Proteome of humanized Saccharomyces cerevisiae expressing wild-type human histidyl-tRNA synthetase (rows 1–483 of 1449)

Baker's yeast was engineered to express human histidyl-tRNA synthetase (HARS), the enzyme that attaches histidine to its tRNA. Dominant HARS mutations such as V133F and Y330C cause the inherited neuropathy Charcot-Marie-Tooth type 2W and lead to mistranslation. These whole-cell protein measurements come from the strain carrying normal human HARS, which serves as the reference for the disease variants.

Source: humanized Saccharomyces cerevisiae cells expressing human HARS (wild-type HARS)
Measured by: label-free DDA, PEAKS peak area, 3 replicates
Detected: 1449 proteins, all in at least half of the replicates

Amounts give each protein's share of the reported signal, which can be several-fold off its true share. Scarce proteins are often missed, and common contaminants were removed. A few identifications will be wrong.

gene,protein,amount (%)
PGK1,Phosphoglycerate kinase,7
FBA1,Fructose-bisphosphate aldolase,3.8
TDH3,Glyceraldehyde-3-phosphate dehydrogenase 3,3.7
CDC19,Pyruvate kinase 1,3.6
PDC1,Pyruvate decarboxylase isozyme 1,3.4
TEF1,Elongation factor 1-alpha,3.3
ENO2,Enolase 2,2.9
GPM1,Phosphoglycerate mutase 1,2.8
MET6,5-methyltetrahydropteroyltriglutamate--homocysteine methyltransferase,1.9
TPI1,Triosephosphate isomerase,1.6
TDH1,Glyceraldehyde-3-phosphate dehydrogenase 1,1.4
ADH1,Alcohol dehydrogenase 1,1.2
ENO1,Enolase 1,1
HSP26,Heat shock protein 26,0.94
AHP1,Peroxiredoxin AHP1,0.93
EFT1,Elongation factor 2,0.78
ARG1,Argininosuccinate synthase,0.74
IPP1,Inorganic pyrophosphatase,0.73
PGI1,Glucose-6-phosphate isomerase,0.7
ILV5,"Ketol-acid reductoisomerase, mitochondrial",0.7
ACO1,"Aconitate hydratase, mitochondrial",0.69
CPR1,Peptidyl-prolyl cis-trans isomerase,0.67
PMA1,Plasma membrane ATPase 1,0.56
PMA2,Plasma membrane ATPase 2,0.54
SSA1,Heat shock protein SSA1,0.53
ACT1,Actin,0.53
SOD1,Superoxide dismutase [Cu-Zn],0.48
GND1,"6-phosphogluconate dehydrogenase, decarboxylating 1",0.43
VMA1,V-type proton ATPase catalytic subunit A,0.41
SHM2,"Serine hydroxymethyltransferase, cytosolic",0.4
CYS3,Cystathionine gamma-lyase,0.37
GDH1,NADP-specific glutamate dehydrogenase 1,0.36
HXK1,Hexokinase-1,0.35
ALD6,"Magnesium-activated aldehyde dehydrogenase, cytosolic",0.34
HOM2,Aspartate-semialdehyde dehydrogenase,0.34
INO1,Inositol-3-phosphate synthase,0.33
HSP60,"Heat shock protein 60, mitochondrial",0.31
RPS4B,Small ribosomal subunit protein eS4B,0.31
POR1,Non-selective voltage-gated ion channel 1,0.3
TKL1,Transketolase 1,0.3
CYS4,Cystathionine beta-synthase,0.3
RPL10,Large ribosomal subunit protein uL16,0.3
RPS5,Small ribosomal subunit protein uS7,0.29
SAH1,Adenosylhomocysteinase,0.29
IDP1,"Isocitrate dehydrogenase [NADP], mitochondrial",0.27
ADK1,Adenylate kinase,0.27
YEF3,Elongation factor 3A,0.27
VMA2,V-type proton ATPase subunit B,0.26
OYE2,NADPH dehydrogenase 2,0.25
EFB1,Elongation factor 1-beta,0.25
SSA2,Heat shock protein SSA2,0.25
RPL3,Large ribosomal subunit protein uL3,0.24
HSP104,Heat shock protein 104,0.24
HOM6,Homoserine dehydrogenase,0.24
HXK2,Hexokinase-2,0.24
HIS4,Histidine biosynthesis trifunctional protein,0.24
SAM2,S-adenosylmethionine synthase 2,0.23
RPS6B,Small ribosomal subunit protein eS6B,0.22
YDL124W,NADPH-dependent alpha-keto amide reductase,0.22
SSC1,"Import motor subunit, mitochondrial",0.22
RPS18A,Small ribosomal subunit protein uS13A,0.22
TAL1,Transaldolase,0.22
GPP1,Glycerol-1-phosphate phosphohydrolase 1,0.21
#CONTAM#GFP_AEQVI,,0.21
SSE1,Heat shock protein homolog SSE1,0.21
ADE3,"C-1-tetrahydrofolate synthase, cytoplasmic",0.2
RPS24B,Small ribosomal subunit protein eS24B,0.2
TIF1,ATP-dependent RNA helicase eIF4A,0.2
PDI1,Protein disulfide-isomerase,0.2
ALD4,"Potassium-activated aldehyde dehydrogenase, mitochondrial",0.19
RPS8A,Small ribosomal subunit protein eS8A,0.19
IDH1,"Isocitrate dehydrogenase [NAD] subunit 1, mitochondrial",0.19
RPS15,Small ribosomal subunit protein uS19,0.18
CPA2,Carbamoyl phosphate synthase arginine-specific large chain,0.18
RPL2A,Large ribosomal subunit protein uL2A,0.18
COF1,Cofilin,0.18
ARG4,Argininosuccinate lyase,0.18
RPS3,Small ribosomal subunit protein uS3,0.18
PFK1,ATP-dependent 6-phosphofructokinase subunit alpha,0.18
TRP5,Tryptophan synthase,0.17
MET3,Sulfate adenylyltransferase,0.17
FAS2,Fatty acid synthase subunit alpha,0.17
ARO8,Aromatic/aminoadipate aminotransferase 1,0.17
ATP2,"ATP synthase subunit beta, mitochondrial",0.17
TSA1,Peroxiredoxin TSA1,0.17
ARO4,"Phospho-2-dehydro-3-deoxyheptonate aldolase, tyrosine-inhibited",0.17
CDC48,Cell division control protein 48,0.16
ASC1,Small ribosomal subunit protein RACK1,0.16
ADO1,Adenosine kinase,0.16
ASN1,Asparagine synthetase [glutamine-hydrolyzing] 1,0.16
RPP2B,Large ribosomal subunit protein P2B,0.16
RPL12B,Large ribosomal subunit protein uL11B,0.16
RPS19B,Small ribosomal subunit protein eS19B,0.15
FAS1,Fatty acid synthase subunit beta,0.15
PAB1,"Polyadenylate-binding protein, cytoplasmic and nuclear",0.14
RPL1A,Large ribosomal subunit protein uL1A,0.14
RPL5,Large ribosomal subunit protein uL18,0.14
RPP0,Large ribosomal subunit protein uL10,0.14
BGL2,"Glucan 1,3-beta-glucosidase",0.14
RPS17A,Small ribosomal subunit protein eS17A,0.14
GLK1,Glucokinase-1,0.14
RPL27A,Large ribosomal subunit protein eL27A,0.13
RPP2A,Large ribosomal subunit protein P2A,0.13
DLD3,D-2-hydroxyglutarate--pyruvate transhydrogenase DLD3,0.13
HSP12,12 kDa heat shock protein,0.13
RPL27B,Large ribosomal subunit protein eL27B,0.13
MMF1,"Protein MMF1, mitochondrial",0.13
YMR315W,Uncharacterized protein YMR315W,0.13
RPS2,Small ribosomal subunit protein uS5,0.13
STI1,Heat shock protein STI1,0.12
FPR1,FK506-binding protein 1,0.12
YNL134C,Uncharacterized protein YNL134C,0.12
RPS22B,Small ribosomal subunit protein uS8B,0.12
ILV3,"Dihydroxy-acid dehydratase, mitochondrial",0.12
LYS9,"Saccharopine dehydrogenase [NADP(+), L-glutamate-forming]",0.12
ACC1,Acetyl-CoA carboxylase,0.12
KAR2,Endoplasmic reticulum chaperone BiP,0.12
RPL23B,Large ribosomal subunit protein uL14B,0.12
RPS7A,Small ribosomal subunit protein eS7A,0.12
BAT1,"Branched-chain-amino-acid aminotransferase, mitochondrial",0.12
URA2,Multifunctional protein URA2,0.12
HYP2,Eukaryotic translation initiation factor 5A-1,0.12
TDH2,Glyceraldehyde-3-phosphate dehydrogenase 2,0.12
RPL19A,Large ribosomal subunit protein eL19A,0.12
KRS1,"Lysine--tRNA ligase, cytoplasmic",0.11
VMA4,V-type proton ATPase subunit E,0.11
RPL37A,Large ribosomal subunit protein eL37A,0.11
ATP1,"ATP synthase subunit alpha, mitochondrial",0.11
AAT2,"Aspartate aminotransferase, cytoplasmic",0.11
PEP4,Saccharopepsin,0.11
GUS1,"Glutamate--tRNA ligase, cytoplasmic",0.11
PFK2,ATP-dependent 6-phosphofructokinase subunit beta,0.11
RPS16B,Small ribosomal subunit protein uS9B,0.11
DUG1,Cys-Gly metallodipeptidase DUG1,0.11
RPL20B,Large ribosomal subunit protein eL20B,0.11
PGM2,Phosphoglucomutase 2,0.11
SSZ1,Ribosome-associated complex subunit SSZ1,0.1
PSA1,Mannose-1-phosphate guanyltransferase,0.1
ILV2,"Acetolactate synthase catalytic subunit, mitochondrial",0.1
ARG7,"Arginine biosynthesis bifunctional protein ArgJ, mitochondrial",0.1
THR4,Threonine synthase,0.1
IDH2,"Isocitrate dehydrogenase [NAD] subunit 2, mitochondrial",0.1
DPS1,"Aspartate--tRNA ligase, cytoplasmic",0.1
UGP1,UTP--glucose-1-phosphate uridylyltransferase,0.1
LPD1,"Dihydrolipoyl dehydrogenase, mitochondrial",0.098
OLA1,Obg-like ATPase 1,0.098
RPS0A,Small ribosomal subunit protein uS2A,0.096
RPS0B,Small ribosomal subunit protein uS2B,0.096
FRD1,Fumarate reductase 1,0.095
ASN2,Asparagine synthetase [glutamine-hydrolyzing] 2,0.095
SNZ1,Pyridoxal 5'-phosphate synthase subunit SNZ1,0.095
HSC82,ATP-dependent molecular chaperone HSC82,0.094
TMA19,Translationally-controlled tumor protein homolog,0.093
ARO1,Pentafunctional AROM polypeptide,0.093
RPS11B,Small ribosomal subunit protein uS17B,0.092
RPL11B,Large ribosomal subunit protein uL5B,0.092
RPS20,Small ribosomal subunit protein uS10,0.091
RPL28,Large ribosomal subunit protein uL15,0.091
RPL25,Large ribosomal subunit protein uL23,0.09
MDH1,"Malate dehydrogenase, mitochondrial",0.09
LYS1,"Saccharopine dehydrogenase [NAD(+), L-lysine-forming]",0.089
HTA1,Histone H2A.1,0.086
TPM1,Tropomyosin-1,0.084
YNK1,Nucleoside diphosphate kinase,0.083
RPL18B,Large ribosomal subunit protein eL18B,0.082
#CONTAM#GAG_SCVLA,,0.082
PRB1,Cerevisin,0.082
PIL1,Sphingolipid long chain base-responsive protein PIL1,0.081
TRX2,Thioredoxin-2,0.08
PET9,"ADP,ATP carrier protein 2",0.08
LEU4,2-isopropylmalate synthase,0.08
RPS13,Small ribosomal subunit protein uS15,0.079
RPL35A,Large ribosomal subunit protein uL29A,0.079
RPS12,Small ribosomal subunit protein eS12,0.079
WTM1,Transcriptional modulator WTM1,0.079
VAS1,"Valine--tRNA ligase, mitochondrial",0.078
PST2,Protoplast secreted protein 2,0.078
SIS1,Protein SIS1,0.078
CIT1,"Citrate synthase, mitochondrial",0.078
RPS14A,Small ribosomal subunit protein uS11A,0.078
RPS14B,Small ribosomal subunit protein uS11B,0.078
YLR179C,Uncharacterized protein YLR179C,0.078
HHF1,Histone H4,0.078
URA1,Dihydroorotate dehydrogenase (fumarate),0.078
RPS28B,Small ribosomal subunit protein eS28B,0.077
SAM1,S-adenosylmethionine synthase 1,0.077
CPR5,Peptidyl-prolyl cis-trans isomerase D,0.076
RPL15A,Large ribosomal subunit protein eL15A,0.076
ERG20,Farnesyl pyrophosphate synthase,0.075
RPS27B,Small ribosomal subunit protein eS27B,0.074
ABP1,Actin-binding protein,0.074
EGD2,Nascent polypeptide-associated complex subunit alpha,0.073
SER1,Phosphoserine aminotransferase,0.071
CDC60,"Leucine--tRNA ligase, cytoplasmic",0.071
HSP31,Glutathione-independent glyoxalase HSP31,0.07
APE1,Vacuolar aminopeptidase 1,0.069
ERG10,Acetyl-CoA acetyltransferase,0.068
GRX1,Glutaredoxin-1,0.066
PBI2,Protease B inhibitor 2,0.066
PDA1,"Pyruvate dehydrogenase E1 component subunit alpha, mitochondrial",0.066
GRS1,"Glycine--tRNA ligase 1, mitochondrial",0.065
XRN1,5'-3' exoribonuclease 1,0.065
LYS12,"Homoisocitrate dehydrogenase, mitochondrial",0.065
RDL1,Thiosulfate:glutathione sulfurtransferase,0.065
IDP3,Isocitrate dehydrogenase [NADP],0.064
UBA1,Ubiquitin-activating enzyme E1 1,0.064
PDB1,"Pyruvate dehydrogenase E1 component subunit beta, mitochondrial",0.063
TRR1,Thioredoxin reductase 1,0.063
VMA5,V-type proton ATPase subunit C,0.062
GSP1,GTP-binding nuclear protein GSP1/CNR1,0.062
#CONTAM#KKA1_ECOLX,,0.062
HIS7,Imidazole glycerol phosphate synthase hisHF,0.061
ACS2,Acetyl-coenzyme A synthetase 2,0.059
SGT2,Small glutamine-rich tetratricopeptide repeat-containing protein 2,0.059
ACB1,Acyl-CoA-binding protein,0.059
HSP10,"10 kDa heat shock protein, mitochondrial",0.058
CAM1,Elongation factor 1-gamma 1,0.058
RPS23B,Small ribosomal subunit protein uS12B,0.058
ARC1,tRNA-aminoacylation cofactor ARC1,0.058
RTC3,Restriction of telomere capping protein 3,0.057
RPL32,Large ribosomal subunit protein eL32,0.057
SES1,"Serine--tRNA ligase, cytoplasmic",0.055
ADH3,"Alcohol dehydrogenase 3, mitochondrial",0.055
NTF2,Nuclear transport factor 2,0.054
ARA1,D-arabinose dehydrogenase [NAD(P)+] heavy chain,0.054
MET5,Sulfite reductase [NADPH] subunit beta,0.054
LEU1,3-isopropylmalate dehydratase,0.053
ALA1,"Alanine--tRNA ligase, mitochondrial",0.053
ILV6,"Acetolactate synthase small subunit, mitochondrial",0.053
YDJ1,Mitochondrial protein import protein MAS5,0.053
RIB3,"3,4-dihydroxy-2-butanone 4-phosphate synthase",0.053
HSP78,"Heat shock protein 78, mitochondrial",0.052
RPS31,Ubiquitin-ribosomal protein eS31 fusion protein,0.052
STM1,Suppressor protein STM1,0.052
LYS2,L-2-aminoadipate reductase,0.052
LSP1,Sphingolipid long chain base-responsive protein LSP1,0.051
APE3,Aminopeptidase Y,0.051
SBP1,Single-stranded nucleic acid-binding protein,0.05
ILS1,"Isoleucine--tRNA ligase, cytoplasmic",0.05
SPE3,Spermidine synthase SPE3,0.05
HBN1,Putative nitroreductase HBN1,0.049
ECM33,Cell wall protein ECM33,0.048
HTS1,"Histidine--tRNA ligase, mitochondrial",0.048
DED81,"Asparagine--tRNA ligase, cytoplasmic",0.048
CPR6,Peptidyl-prolyl cis-trans isomerase CPR6,0.047
TRP2,Anthranilate synthase component 1,0.046
MLC1,Myosin light chain 1,0.046
ADE6,Phosphoribosylformylglycinamidine synthase,0.045
LYS21,"Homocitrate synthase, mitochondrial",0.045
ZEO1,Protein ZEO1,0.045
GRE3,NADPH-dependent aldose reductase GRE3,0.045
RPP1A,Large ribosomal subunit protein P1A,0.045
FAA1,Long-chain-fatty-acid--CoA ligase 1,0.044
YNL208W,Uncharacterized protein YNL208W,0.044
LYS20,"Homocitrate synthase, cytosolic isozyme",0.044
YHR020W,Putative proline--tRNA ligase YHR020W,0.044
BNA1,"3-hydroxyanthranilate 3,4-dioxygenase",0.043
SMT3,Ubiquitin-like protein SMT3,0.043
YMR226C,NADP-dependent 3-hydroxy acid dehydrogenase,0.043
BFR1,Nuclear segregation protein BFR1,0.043
MCR1,NADH-cytochrome b5 reductase 2,0.042
GUK1,Guanylate kinase,0.042
LEU9,"2-isopropylmalate synthase 2, mitochondrial",0.042
RPL8B,Large ribosomal subunit protein eL8B,0.042
YDR341C,"Arginine--tRNA ligase, cytoplasmic",0.041
CPR3,"Peptidyl-prolyl cis-trans isomerase C, mitochondrial",0.041
GLN1,Glutamine synthetase,0.041
DAK1,Dihydroxyacetone kinase 1,0.041
GPH1,Glycogen phosphorylase,0.041
SCP160,Protein SCP160,0.041
RPS25A,Small ribosomal subunit protein eS25A,0.041
ARO3,"Phospho-2-dehydro-3-deoxyheptonate aldolase, phenylalanine-inhibited",0.041
GLO2,"Hydroxyacylglutathione hydrolase, cytoplasmic isozyme",0.04
RPL34B,Large ribosomal subunit protein eL34B,0.04
ADE17,Bifunctional purine biosynthesis protein ADE17,0.04
ADE57,"Bifunctional purine biosynthetic protein ADE5,7",0.04
TMT1,Trans-aconitate 3-methyltransferase,0.04
CCW14,Covalently-linked cell wall protein 14,0.04
ZUO1,Zuotin,0.039
TFS1,Carboxypeptidase Y inhibitor,0.039
THS1,"Threonine--tRNA ligase, cytoplasmic",0.039
MBF1,Multiprotein-bridging factor 1,0.039
HOM3,Aspartokinase,0.039
RPL8A,Large ribosomal subunit protein eL8A,0.039
TYS1,"Tyrosine--tRNA ligase, cytoplasmic",0.038
LAT1,"Dihydrolipoyllysine-residue acetyltransferase component of pyruvate dehydrogenase complex, mitochondrial",0.038
YNR034W-A,Uncharacterized protein YNR034W-A,0.038
ARO2,Chorismate synthase ARO2,0.038
YGP1,Protein YGP1,0.038
BAT2,"Branched-chain-amino-acid aminotransferase, cytosolic",0.037
ACO2,"Homocitrate dehydratase, mitochondrial",0.037
RPS10B,Small ribosomal subunit protein eS10B,0.037
RPS10A,Small ribosomal subunit protein eS10A,0.037
RNR4,Ribonucleoside-diphosphate reductase small chain 2,0.036
GCV3,"Glycine cleavage system H protein, mitochondrial",0.036
SAC6,Fimbrin,0.036
PDX3,Pyridoxamine 5'-phosphate oxidase,0.036
SUB2,ATP-dependent RNA helicase SUB2,0.036
ZWF1,Glucose-6-phosphate 1-dehydrogenase,0.036
SEC53,Phosphomannomutase,0.036
HSP82,ATP-dependent molecular chaperone HSP82,0.035
GRX2,Glutaredoxin-2,0.035
SCW4,Probable family 17 glucosidase SCW4,0.035
YPR1,Aldehyde reductase YPR1,0.034
GOR1,Glyoxylate reductase 1,0.034
PRX1,"Peroxiredoxin PRX1, mitochondrial",0.034
PEX25,Peroxisomal membrane protein PEX25,0.033
YRA1,RNA annealing protein YRA1,0.033
RPL6A,Large ribosomal subunit protein eL6A,0.033
ERG13,Hydroxymethylglutaryl-CoA synthase,0.033
HRI1,Protein HRI1,0.033
GPD1,Glycerol-3-phosphate dehydrogenase [NAD(+)] 1,0.033
ADE12,Adenylosuccinate synthetase,0.033
IDP2,Isocitrate dehydrogenase [NADP] cytoplasmic,0.032
SOD2,"Superoxide dismutase [Mn], mitochondrial",0.032
MRP8,Uncharacterized protein MRP8,0.032
NOP1,rRNA 2'-O-methyltransferase fibrillarin,0.031
CHC1,Clathrin heavy chain,0.031
TRX1,Thioredoxin-1,0.031
PYP1,Polyol phosphate phosphatase PYP1,0.03
LSC1,"Succinate--CoA ligase [ADP-forming] subunit alpha, mitochondrial",0.03
TPS1,"Alpha,alpha-trehalose-phosphate synthase [UDP-forming] 56 kDa subunit",0.03
FRS1,Phenylalanine--tRNA ligase beta subunit,0.03
TUB2,Tubulin beta chain,0.03
RPL6B,Large ribosomal subunit protein eL6B,0.03
HNT1,Adenosine 5'-monophosphoramidase HNT1,0.029
SBA1,Co-chaperone protein SBA1,0.029
RPS7B,Small ribosomal subunit protein eS7B,0.029
RPL38,Large ribosomal subunit protein eL38,0.029
DYS1,Deoxyhypusine synthase,0.029
NPL3,Serine/arginine (SR)-type shuttling mRNA binding protein NPL3,0.029
RPL16B,Large ribosomal subunit protein uL13B,0.029
VMA10,V-type proton ATPase subunit G,0.028
PMI40,Mannose-6-phosphate isomerase,0.028
HHT1,Histone H3,0.028
RPL17A,Large ribosomal subunit protein uL22A,0.028
RPL43A,Large ribosomal subunit protein eL43A,0.027
#CONTAM#K2C1_HUMAN,,0.027
TIF3,Eukaryotic translation initiation factor 4B,0.027
PNC1,Nicotinamidase,0.027
LAP3,"Cysteine proteinase 1, mitochondrial",0.027
RIB4,"6,7-dimethyl-8-ribityllumazine synthase",0.026
RPS1A,Small ribosomal subunit protein eS1A,0.026
IMD3,Inosine-5'-monophosphate dehydrogenase 3,0.026
FUM1,"Fumarate hydratase, mitochondrial",0.026
MET14,Adenylyl-sulfate kinase,0.026
TEF4,Elongation factor 1-gamma 2,0.025
MET10,Sulfite reductase [NADPH] flavoprotein component,0.025
GCV2,"Glycine dehydrogenase (decarboxylating), mitochondrial",0.025
HYR1,Glutathione peroxidase-like peroxiredoxin HYR1,0.025
HMF1,Protein HMF1,0.025
SAG1,Alpha-agglutinin,0.024
RPS29B,Small ribosomal subunit protein uS14B,0.024
ADH6,NADP-dependent alcohol dehydrogenase 6,0.024
RPP1B,Large ribosomal subunit protein P1B,0.024
RPS1B,Small ribosomal subunit protein eS1B,0.024
MSC1,Meiotic sister chromatid recombination protein 1,0.024
RTN1,Reticulon-like protein 1,0.024
HXT6,High-affinity hexose transporter HXT6,0.024
VPS1,Vacuolar protein sorting-associated protein 1,0.023
YMR099C,Glucose-6-phosphate 1-epimerase,0.023
QCR2,"Cytochrome b-c1 complex subunit 2, mitochondrial",0.023
DED1,ATP-dependent RNA helicase DED1,0.023
PRO2,Gamma-glutamyl phosphate reductase,0.022
HIS1,ATP phosphoribosyltransferase,0.022
THR1,Homoserine kinase,0.022
TUF1,"Elongation factor Tu, mitochondrial",0.022
CDC33,Eukaryotic translation initiation factor 4E,0.022
RPS21B,Small ribosomal subunit protein eS21B,0.022
GCV1,"Aminomethyltransferase, mitochondrial",0.022
UGA1,4-aminobutyrate aminotransferase,0.022
LYS4,"Homoaconitase, mitochondrial",0.021
MAE1,"NAD-dependent malic enzyme, mitochondrial",0.021
TMA17,Translation machinery-associated protein 17,0.021
#CONTAM#TRYP_PIG,,0.021
ADE13,Adenylosuccinate lyase,0.021
VMA13,V-type proton ATPase subunit H,0.021
ALD5,"Aldehyde dehydrogenase 5, mitochondrial",0.021
SOL3,6-phosphogluconolactonase 3,0.021
BMH1,Protein BMH1,0.02
SNZ2,Probable pyridoxal 5'-phosphate synthase subunit SNZ2,0.02
DPM1,Dolichol-phosphate mannosyltransferase,0.02
SUI1,Eukaryotic translation initiation factor eIF-1,0.02
APE2,"Aminopeptidase 2, mitochondrial",0.02
DDR48,Stress protein DDR48,0.02
TIF5,Eukaryotic translation initiation factor 5,0.02
RPS29A,Small ribosomal subunit protein uS14A,0.02
PAA1,Polyamine N-acetyltransferase 1,0.02
PDC6,Pyruvate decarboxylase isozyme 3,0.019
EGD1,Nascent polypeptide-associated complex subunit beta-1,0.019
AAC3,"ADP,ATP carrier protein 3",0.019
SSA4,Heat shock protein SSA4,0.019
PUP2,Proteasome subunit alpha type-5,0.019
HSP150,Cell wall mannoprotein HSP150,0.019
GLN4,Glutamine--tRNA ligase,0.019
SHM1,"Serine hydroxymethyltransferase, mitochondrial",0.019
ATP3,"ATP synthase subunit gamma, mitochondrial",0.019
RPL30,Large ribosomal subunit protein eL30,0.019
CAR2,Ornithine aminotransferase,0.018
"ARG5,6","Protein ARG5,6, mitochondrial",0.018
GRX8,Glutaredoxin-8,0.018
PFY1,Profilin,0.018
YHI9,Uncharacterized isomerase YHI9,0.018
TSL1,Trehalose synthase complex regulatory subunit TSL1,0.018
ADE16,Bifunctional purine biosynthesis protein ADE16,0.018
GVP36,Protein GVP36,0.018
GCY1,Glycerol 2-dehydrogenase (NADP(+)),0.018
NAT1,N-terminal acetyltransferase A complex subunit NAT1,0.018
TOH1,"Probable circularly permuted 1,3-beta-glucanase YJL171C",0.017
PRO3,Pyrroline-5-carboxylate reductase,0.017
ARF1,ADP-ribosylation factor 1,0.017
WRS1,"Tryptophan--tRNA ligase, cytoplasmic",0.017
GET3,ATPase GET3,0.017
RPL4A,Large ribosomal subunit protein uL4A,0.017
SER33,D-3-phosphoglycerate dehydrogenase 2,0.017
GSY2,Glycogen [starch] synthase isoform 2,0.016
SSB2,Ribosome-associated molecular chaperone SSB2,0.016
MET22,"3'(2'),5'-bisphosphate nucleotidase",0.016
HCR1,Eukaryotic translation initiation factor 3 subunit J,0.016
SSB1,Ribosome-associated molecular chaperone SSB1,0.016
BMH2,Protein BMH2,0.016
APA1,Protein APA1,0.016
ARG8,"Acetylornithine aminotransferase, mitochondrial",0.015
SCL1,Proteasome subunit alpha type-1,0.015
COP1,Coatomer subunit alpha,0.015
PRE5,Proteasome subunit alpha type-6,0.015
MXR1,Peptide methionine sulfoxide reductase,0.015
KES1,Oxysterol-binding protein homolog 4,0.015
YKL033W-A,Probable pseudouridine-5'-phosphatase YKL033W-A,0.015
SEC31,Protein transport protein SEC31,0.015
GLR1,Glutathione reductase,0.015
EIS1,Eisosome protein 1,0.015
BNA3,Probable kynurenine--oxoglutarate transaminase BNA3,0.015
MRH1,Protein MRH1,0.014
CLC1,Clathrin light chain,0.014
YRB1,Ran-specific GTPase-activating protein 1,0.014
ADE1,Phosphoribosylaminoimidazole-succinocarboxamide synthase,0.014
RPL39,Large ribosomal subunit protein eL39,0.014
HIS5,Histidinol-phosphate aminotransferase,0.014
ABF2,"ARS-binding factor 2, mitochondrial",0.014
RPT5,26S proteasome regulatory subunit 6A,0.014
ESL2,EST/SMG-like protein 2,0.013
NOP56,Nucleolar protein 56,0.013
DCS1,m7GpppX diphosphatase,0.013
HSP42,Heat shock protein 42,0.013
PYC2,Pyruvate carboxylase 2,0.013
GLT1,Glutamate synthase [NADH],0.013
TCB3,Tricalbin-3,0.013
ILV1,"Threonine dehydratase, mitochondrial",0.013
CMD1,Calmodulin,0.013
NPT1,Nicotinate phosphoribosyltransferase,0.013
YPL225W,Protein PBDC1 homolog,0.013
RPE1,Ribulose-phosphate 3-epimerase,0.012
TOM70,Mitochondrial import receptor subunit TOM70,0.012
YCP4,Flavoprotein-like protein YCP4,0.012
BDH1,"(R,R)-butanediol dehydrogenase",0.012
RPL7A,Large ribosomal subunit protein uL30A,0.012
GUA1,GMP synthase [glutamine-hydrolyzing],0.012
YBR085C-A,Uncharacterized protein YBR085C-A,0.012
TIF34,Eukaryotic translation initiation factor 3 subunit I,0.012
TIF4631,Eukaryotic initiation factor 4F subunit p150,0.012
LSC2,"Succinate--CoA ligase [ADP-forming] subunit beta, mitochondrial",0.012
RPG1,Eukaryotic translation initiation factor 3 subunit A,0.012
GAS1,"1,3-beta-glucanosyltransferase GAS1",0.012
TRP3,Multifunctional tryptophan biosynthesis protein,0.012
SSE2,Heat shock protein homolog SSE2,0.012
#CONTAM#K1C10_HUMAN,,0.012
ARO9,Aromatic amino acid aminotransferase 2,0.012
FRS2,Phenylalanine--tRNA ligase alpha subunit,0.012
NHP2,H/ACA ribonucleoprotein complex subunit NHP2,0.012
PRE10,Probable proteasome subunit alpha type-7,0.012
EHT1,Medium-chain fatty acid ethyl ester synthase/esterase 2,0.012
NCP1,NADPH--cytochrome P450 reductase,0.012
YJL068C,S-formylglutathione hydrolase,0.012
ARF2,ADP-ribosylation factor 2,0.011
COR1,"Cytochrome b-c1 complex subunit 1, mitochondrial",0.011
SSS1,Protein transport protein SSS1,0.011
FSH1,Family of serine hydrolases 1,0.011
RPL22A,Large ribosomal subunit protein eL22A,0.011
AIM17,Probable oxidoreductase AIM17,0.011
RPL17B,Large ribosomal subunit protein uL22B,0.011
PRE8,Proteasome subunit alpha type-2,0.011
RPL16A,Large ribosomal subunit protein uL13A,0.011

Glycolytic and fermentative enzymes lead the list (PGK1, FBA1, TDH3, CDC19, PDC1, ENO2, GPM1), as expected for yeast growing on glucose. Amino acid biosynthesis enzymes such as MET6, ARG1, ILV5, CYS3 and CYS4 are also prominent. Values are each protein's share of the total measured signal, not absolute amounts.